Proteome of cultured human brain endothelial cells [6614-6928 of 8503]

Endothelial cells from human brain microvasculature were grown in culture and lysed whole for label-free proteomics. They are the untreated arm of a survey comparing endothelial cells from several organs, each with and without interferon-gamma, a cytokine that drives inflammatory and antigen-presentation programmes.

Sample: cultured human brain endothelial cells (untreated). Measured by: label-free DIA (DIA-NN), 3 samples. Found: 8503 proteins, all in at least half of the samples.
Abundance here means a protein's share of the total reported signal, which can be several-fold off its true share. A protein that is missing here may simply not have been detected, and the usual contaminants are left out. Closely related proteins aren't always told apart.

LETM1 domain-containing protein 1 (LETMD1): 4.8 ppm; TBC1 domain family member 9 (TBC1D9): 4.8 ppm; Sodium-dependent phosphate transporter 1 (SLC20A1): 4.8 ppm; Vacuolar protein sorting-associated protein 72 homolog (VPS72): 4.8 ppm; Calcium-binding and coiled-coil domain-containing protein 1 (CALCOCO1): 4.8 ppm; RB1-inducible coiled-coil protein 1 (RB1CC1): 4.8 ppm; Ubiquitin carboxyl-terminal hydrolase 33 (USP33): 4.8 ppm; Cyclin-T2 (CCNT2): 4.8 ppm; Cell division control protein 45 homolog (CDC45): 4.8 ppm.
Kelch repeat and BTB domain-containing protein 4 (KBTBD4): 4.8 ppm; Ganglioside-induced differentiation-associated protein 1 (GDAP1): 4.8 ppm; Glucose-fructose oxidoreductase domain-containing protein 1 (GFOD1): 4.8 ppm; Zinc finger protein 24 (ZNF24): 4.8 ppm; Histone acetyltransferase p300 (EP300): 4.8 ppm; ATP-dependent RNA helicase DDX55 (DDX55): 4.8 ppm; Dol-P-Glc:Glc(2)Man(9)GlcNAc(2)-PP-Dol alpha-1,2-glucosyltransferase (ALG10/ALG10B): 4.8 ppm; CREB-regulated transcription coactivator 3 (CRTC3): 4.8 ppm; Condensin-2 complex subunit D3 (NCAPD3): 4.7 ppm.
Inner centromere protein (INCENP): 4.7 ppm; Excitatory amino acid transporter 3 (SLC1A1): 4.7 ppm; Amyloid beta precursor protein binding family B member 1 (APBB1): 4.7 ppm; Retinoic acid receptor RXR-beta (RXRB): 4.7 ppm; Ribosome assembly protein METTL17, mitochondrial (METTL17): 4.7 ppm; Phosphatidylinositol 4-kinase type 2-beta (PI4K2B): 4.7 ppm; Ankyrin repeat and SOCS box protein 3 (ASB3): 4.7 ppm; Rho GTPase-activating protein 21 (ARHGAP21): 4.7 ppm; DNA-binding protein REPIN1 (REPIN1): 4.7 ppm.
Interferon regulatory factor 2 (IRF2): 4.7 ppm; Cytochrome b-245 chaperone 1 (CYBC1): 4.7 ppm; Transmembrane protein 59 (TMEM59): 4.7 ppm; TBC1 domain family member 7 (TBC1D7): 4.7 ppm; Diphthine--ammonia ligase (DPH6): 4.7 ppm; GRB2-associated-binding protein 2 (GAB2): 4.7 ppm; Arginase-2, mitochondrial (ARG2): 4.7 ppm; Nephrocystin-3 (NPHP3): 4.7 ppm; Peroxisomal ATPase PEX1 (PEX1): 4.7 ppm.
Glioma pathogenesis-related protein 1 (GLIPR1): 4.7 ppm; Zinc finger CCHC domain-containing protein 2 (ZCCHC2): 4.7 ppm; Protein yippee-like 5 (YPEL5): 4.7 ppm; C-C motif chemokine 14 (CCL14): 4.7 ppm; Nuclear receptor coactivator 4 (NCOA4): 4.7 ppm; Semaphorin-3D (SEMA3D): 4.7 ppm; 3'-5' exoribonuclease HELZ2 (HELZ2): 4.7 ppm; Target of rapamycin complex 2 subunit MAPKAP1 (MAPKAP1): 4.7 ppm; E3 ubiquitin-protein ligase MIB1 (MIB1): 4.7 ppm.
Ankyrin repeat domain-containing protein 27 (ANKRD27): 4.7 ppm; Kinesin-like protein KIF3C (KIF3C/KIF3B): 4.7 ppm; AP-3 complex subunit sigma-2 (AP3S2): 4.7 ppm; Mitochondrial transcription rescue factor 1 (MTRES1): 4.7 ppm; GRAM domain-containing protein 4 (GRAMD4): 4.7 ppm; Protein PRR14L (PRR14L): 4.6 ppm; UPF0415 protein C7orf25 (C7orf25): 4.6 ppm; Calcium-dependent secretion activator 2 (CADPS2): 4.6 ppm; Olfactomedin-like protein 3 (OLFML3): 4.6 ppm.
WD repeat-containing protein 19 (WDR19): 4.6 ppm; Syndecan-1 (SDC1): 4.6 ppm; Sodium-dependent multivitamin transporter (SLC5A6): 4.6 ppm; Protein zyg-11 homolog B (ZYG11B): 4.6 ppm; Beta-galactoside alpha-2,6-sialyltransferase 1 (ST6GAL1): 4.6 ppm; Sorting nexin-14 (SNX14): 4.6 ppm; PAN2-PAN3 deadenylation complex subunit PAN3 (PAN3): 4.6 ppm; Cytochrome b5 reductase 4 (CYB5R4): 4.6 ppm; Nuclear receptor 2C2-associated protein (NR2C2AP): 4.6 ppm.
Protein phosphatase 1 regulatory subunit 3D (PPP1R3D): 4.6 ppm; ER lumen protein-retaining receptor 1 (KDELR1): 4.6 ppm; Adenosine 5'-monophosphoramidase HINT3 (HINT3): 4.6 ppm; Coiled-coil domain-containing protein 40 (CCDC40): 4.6 ppm; Kelch domain-containing protein 3 (KLHDC3): 4.6 ppm; BTB/POZ domain-containing protein KCTD17 (KCTD17): 4.6 ppm; BEN domain-containing protein 3 (BEND3): 4.6 ppm; Transcriptional adapter 1 (TADA1): 4.6 ppm; Scavenger receptor class A member 3 (SCARA3): 4.6 ppm.
Kinetochore-associated protein DSN1 homolog (DSN1): 4.6 ppm; Sister chromatid cohesion protein DCC1 (DSCC1): 4.6 ppm; Transcriptional activator GLI3 (GLI3): 4.6 ppm; Interferon-induced transmembrane protein 2 (IFITM2): 4.6 ppm; Rho GTPase-activating protein 32 (ARHGAP32): 4.6 ppm; Semaphorin-4B (SEMA4B): 4.6 ppm; Mismatch repair endonuclease PMS2 (PMS2): 4.6 ppm; Putative pre-mRNA-splicing factor ATP-dependent RNA helicase DHX32 (DHX32): 4.6 ppm; Cell division cycle protein 20 homolog (CDC20): 4.6 ppm.
Transcription elongation factor A protein-like 9 (TCEAL9): 4.6 ppm; Mediator of RNA polymerase II transcription subunit 13-like (MED13L): 4.6 ppm; IQ motif and SEC7 domain-containing protein 2 (IQSEC2/IQSEC1): 4.6 ppm; PHD finger protein 1 (PHF1): 4.6 ppm; Myomegalin (PDE4DIP): 4.6 ppm; Intraflagellar transport protein 70A (IFT70A/IFT70B): 4.6 ppm; Cyclin-L1 (CCNL1): 4.5 ppm; E3 ubiquitin-protein ligase Praja-2 (PJA2): 4.5 ppm; Protein phosphatase 1 regulatory subunit 37 (PPP1R37): 4.5 ppm.
Protein FAM89A (FAM89A): 4.5 ppm; BBSome complex member BBS2 (BBS2): 4.5 ppm; Condensin-2 complex subunit H2 (NCAPH2): 4.5 ppm; ICOS ligand (ICOSLG): 4.5 ppm; Leukocyte receptor cluster member 1 (LENG1): 4.5 ppm; Chondroitin sulfate synthase 1 (CHSY1): 4.5 ppm; Zinc finger protein 521 (ZNF521): 4.5 ppm; Ubiquitin thioesterase OTU1 (YOD1): 4.5 ppm; Ecto-ADP-ribosyltransferase 4 (ART4): 4.5 ppm.
Coiled-coil-helix-coiled-coil-helix domain-containing protein 5 (CHCHD5): 4.5 ppm; Activated CDC42 kinase 1 (TNK2): 4.5 ppm; Protein lin-54 homolog (LIN54): 4.5 ppm; Sentrin-specific protease 6 (SENP6): 4.5 ppm; SWI/SNF-related matrix-associated actin-dependent regulator of chromatin subfamily E member 1-related (HMG20B): 4.5 ppm; Ubiquitin carboxyl-terminal hydrolase MINDY-1 (MINDY1): 4.5 ppm; General transcription factor IIH subunit 5 (GTF2H5): 4.5 ppm; Adhesion G protein-coupled receptor A2 (ADGRA2): 4.5 ppm; tRNA-dihydrouridine(16/17) synthase [NAD(P)(+)]-like (DUS1L): 4.5 ppm.
HAUS augmin-like complex subunit 3 (HAUS3): 4.5 ppm; Histone acetyltransferase KAT8 (KAT8): 4.5 ppm; Cyclin-dependent kinase 10 (CDK10): 4.5 ppm; Cystathionine gamma-lyase (CTH): 4.5 ppm; AMMECR1-like protein (AMMECR1L): 4.5 ppm; UPF0729 protein C18orf32 (C18orf32): 4.5 ppm; Surfeit locus protein 2 (SURF2): 4.5 ppm; Cx9C motif-containing protein 4 (CMC4): 4.5 ppm; NF-kappa-B-activating protein (NKAP): 4.5 ppm.
Thiosulfate sulfurtransferase/rhodanese-like domain-containing protein 2 (TSTD2): 4.5 ppm; Transcription factor JunB (JUNB): 4.5 ppm; Myocardin-related transcription factor A (MRTFA): 4.5 ppm; General transcription factor 3C polypeptide 6 (GTF3C6): 4.5 ppm; UL16-binding protein 2 (ULBP2): 4.5 ppm; Microtubule-associated tumor suppressor 1 (MTUS1): 4.5 ppm; Unconventional myosin-XIX (MYO19): 4.5 ppm; Dual specificity mitogen-activated protein kinase kinase 7 (MAP2K7): 4.5 ppm; Histone deacetylase complex subunit SAP30 (SAP30): 4.4 ppm.
Codanin-1 (CDAN1): 4.4 ppm; Thrombospondin type-1 domain-containing protein 1 (THSD1): 4.4 ppm; Nuclear envelope integral membrane protein 1 (NEMP1): 4.4 ppm; E3 ubiquitin-protein ligase RNF13 (RNF13): 4.4 ppm; P-selectin (SELP): 4.4 ppm; Pecanex-like protein 3 (PCNX3): 4.4 ppm; Mitochondrial nicotinamide adenine dinucleotide transporter SLC25A51 (SLC25A51): 4.4 ppm; HAUS augmin-like complex subunit 2 (HAUS2): 4.4 ppm; Ubiquitin-conjugating enzyme E2 J2 (UBE2J2): 4.4 ppm.
Glutamate-rich protein 1 (ERICH1): 4.4 ppm; Kelch-like protein 7 (KLHL7): 4.4 ppm; C-type lectin domain family 11 member A (CLEC11A): 4.4 ppm; Large ribosomal subunit protein mL52 (MRPL52): 4.4 ppm; Nck-associated protein 5-like (NCKAP5L): 4.4 ppm; Poly [ADP-ribose] polymerase 2 (PARP2): 4.4 ppm; Carbonic anhydrase 5B, mitochondrial (CA5B): 4.4 ppm; SH3 domain-binding protein 5 (SH3BP5): 4.4 ppm; R3H domain-containing protein 1 (R3HDM1): 4.4 ppm.
Melanoregulin (MREG): 4.4 ppm, seen in 2 of 3; Bromodomain-containing protein 7 (BRD7): 4.4 ppm; DNA-binding protein inhibitor ID-3 (ID3): 4.4 ppm; SPRY domain-containing protein 3 (SPRYD3): 4.4 ppm; AP-4 complex subunit beta-1 (AP4B1): 4.4 ppm; Lysine-specific demethylase 4A (KDM4A): 4.4 ppm; DENN domain-containing protein 4B (DENND4B): 4.4 ppm; Zinc finger protein 740 (ZNF740): 4.4 ppm; Protein LRATD2 (LRATD2): 4.4 ppm.
AKT-interacting protein (AKTIP): 4.4 ppm; tRNA (cytosine(72)-C(5))-methyltransferase NSUN6 (NSUN6): 4.4 ppm; Sterile alpha motif domain-containing protein 9-like (SAMD9L): 4.4 ppm; E3 ubiquitin-protein ligase RNF170 (RNF170): 4.4 ppm; Mitoferrin-2 (SLC25A28): 4.3 ppm; Arylsulfatase L (ARSL): 4.3 ppm; Endothelin-1 (EDN1): 4.3 ppm; AN1-type zinc finger protein 3 (ZFAND3): 4.3 ppm; Angiomotin-like protein 2 (AMOTL2): 4.3 ppm.
Prolow-density lipoprotein receptor-related protein 1 (LRP1): 4.3 ppm; Palmitoyltransferase ZDHHC6 (ZDHHC6): 4.3 ppm; Arginine-glutamic acid dipeptide repeats protein (RERE): 4.3 ppm; Sorting nexin-13 (SNX13): 4.3 ppm; KICSTOR complex protein kaptin (KPTN): 4.3 ppm; Cytosolic endo-beta-N-acetylglucosaminidase (ENGASE): 4.3 ppm; Kinesin-like protein KIF15 (KIF15): 4.3 ppm; Ferroptosis suppressor protein 1 (AIFM2): 4.3 ppm; Homeobox-containing protein 1 (HMBOX1): 4.3 ppm.
Checkpoint protein HUS1 (HUS1): 4.3 ppm; DNA-binding protein RFX5 (RFX5): 4.3 ppm; Lysine-specific demethylase 5A (KDM5A): 4.3 ppm; Harmonin-binding protein USHBP1 (USHBP1): 4.3 ppm; Cytosolic 10-formyltetrahydrofolate dehydrogenase (ALDH1L1/ALDH1L2): 4.3 ppm; Growth arrest-specific protein 6 (GAS6): 4.3 ppm; E3 ubiquitin-protein ligase UBR3 (UBR3): 4.3 ppm; Zinc finger and BTB domain-containing protein 2 (ZBTB2): 4.3 ppm; Gamma-aminobutyric acid receptor-associated protein-like 1 (GABARAPL1): 4.3 ppm.
Thymosin beta-15A (TMSB15A/TMSB15B): 4.3 ppm; Pannexin-1 (PANX1): 4.3 ppm; Transmembrane and ubiquitin-like domain-containing protein 2 (TMUB2): 4.3 ppm; Kinesin-like protein KIF22 (KIF22): 4.3 ppm; Putative Polycomb group protein ASXL2 (ASXL2): 4.3 ppm; RANBP2-like and GRIP domain-containing protein 1 (RGPD1/RGPD2): 4.3 ppm; Copper-transporting ATPase 1 (ATP7A): 4.3 ppm; Phosphatidylinositol-3,5-bisphosphate 3-phosphatase MTMR3 (MTMR3): 4.3 ppm; Cyclic AMP-dependent transcription factor ATF-6 beta (ATF6B): 4.3 ppm.
Protein prenyltransferase alpha subunit repeat-containing protein 1 (PTAR1): 4.3 ppm; Homeobox protein Hox-A5 (HOXA5): 4.3 ppm; Syntenin-2 (SDCBP2): 4.3 ppm; Voltage-dependent calcium channel beta subunit-associated regulatory protein (CBARP): 4.2 ppm; La-related protein 1B (LARP1B): 4.2 ppm; Protein DOP1B (DOP1B): 4.2 ppm; [Pyruvate dehydrogenase (acetyl-transferring)] kinase isozyme 2, mitochondrial (PDK2): 4.2 ppm; Threonine aspartase 1 (TASP1): 4.2 ppm; Retinitis pigmentosa 9 protein (RP9): 4.2 ppm.
Pre-mRNA-splicing factor SLU7 (SLU7): 4.2 ppm; Mitochondrial dynamics protein MIEF1 (MIEF1): 4.2 ppm; Transcription elongation factor, mitochondrial (TEFM): 4.2 ppm; Interleukin-18 receptor 1 (IL18R1): 4.2 ppm; Pleckstrin homology domain-containing family A member 3 (PLEKHA3): 4.2 ppm; Histone-lysine N-methyltransferase NSD3 (NSD3): 4.2 ppm; Glucocorticoid receptor (NR3C1): 4.2 ppm; Transmembrane protein 185B (TMEM185B): 4.2 ppm; Voltage-dependent L-type calcium channel subunit beta-3 (CACNB3): 4.2 ppm.
cAMP-dependent protein kinase type I-beta regulatory subunit (PRKAR1B): 4.2 ppm; EEF1A lysine methyltransferase 1 (EEF1AKMT1): 4.2 ppm; Protrudin (ZFYVE27): 4.2 ppm; Caspase recruitment domain-containing protein 10 (CARD10): 4.2 ppm; Synaptotagmin-11 (SYT11): 4.2 ppm; B9 domain-containing protein 2 (B9D2): 4.2 ppm; Major facilitator superfamily domain-containing protein 12 (MFSD12): 4.2 ppm; E3 SUMO-protein ligase ZNF451 (ZNF451): 4.2 ppm; Dolichyldiphosphatase 1 (DOLPP1): 4.2 ppm.
Chromatin-remodeling ATPase INO80 (INO80): 4.2 ppm; Cytosolic arginine sensor for mTORC1 subunit 2 (CASTOR2): 4.2 ppm; Cholinesterase (BCHE): 4.2 ppm; PAN2-PAN3 deadenylation complex catalytic subunit PAN2 (PAN2): 4.2 ppm; Transforming acidic coiled-coil-containing protein 3 (TACC3): 4.2 ppm; Factor VII-activating protease (HABP2): 4.2 ppm; E3 ubiquitin-protein ligase NRDP1 (RNF41): 4.1 ppm; Amyloid-beta A4 precursor protein-binding family A member 2 (APBA2): 4.1 ppm; HAUS augmin-like complex subunit 8 (HAUS8): 4.1 ppm.
Uncharacterized protein C1orf21 (C1orf21): 4.1 ppm; Phospholysine phosphohistidine inorganic pyrophosphate phosphatase (LHPP): 4.1 ppm; Poly(A) polymerase gamma (PAPOLG): 4.1 ppm; Tonsoku-like protein (TONSL): 4.1 ppm; (Lyso)-N-acylphosphatidylethanolamine lipase (ABHD4): 4.1 ppm; ORM1-like protein 3 (ORMDL3): 4.1 ppm; Dystrophia myotonica WD repeat-containing protein (DMWD): 4.1 ppm; Haloacid dehalogenase-like hydrolase domain-containing protein 3 (HDHD3): 4.1 ppm; Pigment epithelium-derived factor (SERPINF1): 4.1 ppm.
Zinc transporter ZIP3 (SLC39A3): 4.1 ppm; Glutathione peroxidase 3 (GPX3): 4.1 ppm; Beta-arrestin-2 (ARRB2): 4.1 ppm; Uncharacterized protein C3orf38 (C3orf38): 4.1 ppm; Pseudouridylate synthase PUS7L (PUS7L): 4.1 ppm; SH3 domain-binding protein 2 (SH3BP2): 4.1 ppm; RPA-interacting protein (RPAIN): 4.1 ppm; Receptor-type tyrosine-protein phosphatase eta (PTPRJ): 4.1 ppm; Sperm-associated antigen 1 (SPAG1): 4.1 ppm.
Zinc finger protein 384 (ZNF384): 4.1 ppm; F-box/LRR-repeat protein 15 (FBXL15): 4.1 ppm; Multivesicular body subunit 12B (MVB12B): 4.1 ppm; GPI inositol-deacylase (PGAP1): 4.1 ppm; PR domain zinc finger protein 10 (PRDM10): 4.1 ppm; TBC1 domain family member 1 (TBC1D1): 4.1 ppm; Regulator of G-protein signaling 20 (RGS20): 4.1 ppm; Repressor of RNA polymerase III transcription MAF1 homolog (MAF1): 4.1 ppm; Cytochrome P450 2S1 (CYP2S1): 4.1 ppm.
Protein lin-9 homolog (LIN9): 4.1 ppm; Protein zer-1 homolog (ZER1): 4.1 ppm; MIT domain-containing protein 1 (MITD1): 4 ppm; MHC class I polypeptide-related sequence A (MICA): 4 ppm; BLOC-2 complex member HPS3 (HPS3): 4 ppm; Mitochondrial import inner membrane translocase subunit Tim17-A (TIMM17A): 4 ppm; WD repeat-containing protein 89 (WDR89): 4 ppm; HEAT repeat-containing protein 6 (HEATR6): 4 ppm; Presenilin-associated rhomboid-like protein, mitochondrial (PARL): 4 ppm.
Transient receptor potential cation channel subfamily V member 4 (TRPV4): 4 ppm; Forkhead box protein J3 (FOXJ3): 4 ppm; Intraflagellar transport protein 172 homolog (IFT172): 4 ppm; Putative RNA polymerase II subunit B1 CTD phosphatase RPAP2 (RPAP2): 4 ppm; Small integral membrane protein 8 (SMIM8): 4 ppm; Ribosomal protein S6 kinase delta-1 (RPS6KC1): 4 ppm; BTB/POZ domain-containing protein 9 (BTBD9): 4 ppm; Tyrosine-protein kinase Mer (MERTK): 4 ppm; rRNA-processing protein UTP23 homolog (UTP23): 4 ppm.
Ena/VASP-like protein (EVL): 4 ppm; Probable ATP-dependent RNA helicase DDX60-like (DDX60L): 4 ppm; Histone lysine demethylase PHF8 (PHF8): 4 ppm; Sphingosine-1-phosphate phosphatase 1 (SGPP1): 4 ppm; DnaJ homolog subfamily C member 14 (DNAJC14): 4 ppm; Semaphorin-3A (SEMA3A): 4 ppm; Ceramide synthase 1 (CERS1): 4 ppm; Lysine-specific demethylase 9 (RSBN1): 4 ppm; Serine/threonine-protein kinase tousled-like 2 (TLK2): 4 ppm.
Probable E3 ubiquitin-protein ligase HERC3 (HERC3): 4 ppm; Serine/threonine-protein kinase LATS1 (LATS1): 4 ppm; Integral membrane protein GPR180 (GPR180): 4 ppm; Transmembrane protein 177 (TMEM177): 4 ppm; Polyamine-transporting ATPase 13A2 (ATP13A2): 4 ppm; E3 ubiquitin-protein ligase RNF5 (RNF5): 4 ppm; Cyclic AMP-dependent transcription factor ATF-2 (ATF2): 4 ppm; SHC SH2 domain-binding protein 1 (SHCBP1): 4 ppm; Nuclear factor of activated T-cells, cytoplasmic 3 (NFATC3): 4 ppm.
Fibroblast growth factor receptor 1 (FGFR1): 4 ppm; F-box/WD repeat-containing protein 11 (FBXW11): 4 ppm; DENN domain-containing protein 5A (DENND5A): 4 ppm; Autophagy-related protein 2 homolog A (ATG2A): 4 ppm; A-kinase anchor protein 11 (AKAP11): 4 ppm; Protein Smaug homolog 1 (SAMD4A): 4 ppm; Chaperone Ric-8B (RIC8B): 3.9 ppm; Transcription cofactor vestigial-like protein 4 (VGLL4): 3.9 ppm; Adenylate kinase isoenzyme 5 (AK5): 3.9 ppm.
Neurobeachin (NBEA): 3.9 ppm; Protein kinase C epsilon type (PRKCE): 3.9 ppm; Ankyrin repeat and SOCS box protein 9 (ASB9): 3.9 ppm; PMS1 protein homolog 1 (PMS1): 3.9 ppm; DDB1- and CUL4-associated factor 11 (DCAF11): 3.9 ppm; Sphingosine kinase 2 (SPHK2): 3.9 ppm; GTP-binding protein 8 (GTPBP8): 3.9 ppm; Aurora kinase A (AURKA): 3.9 ppm; Low-density lipoprotein receptor-related protein 8 (LRP8): 3.9 ppm.
Semaphorin-4C (SEMA4C): 3.9 ppm; Centrosomal protein of 78 kDa (CEP78): 3.9 ppm; WD repeat-containing protein 20 (WDR20): 3.9 ppm; Plexin-A4 (PLXNA4): 3.9 ppm; CWF19-like protein 2 (CWF19L2): 3.9 ppm; Zinc finger protein Rlf (RLF): 3.9 ppm; AP-4 complex subunit epsilon-1 (AP4E1): 3.9 ppm; DCN1-like protein 4 (DCUN1D4): 3.9 ppm; Integrin alpha-1 (ITGA1): 3.9 ppm.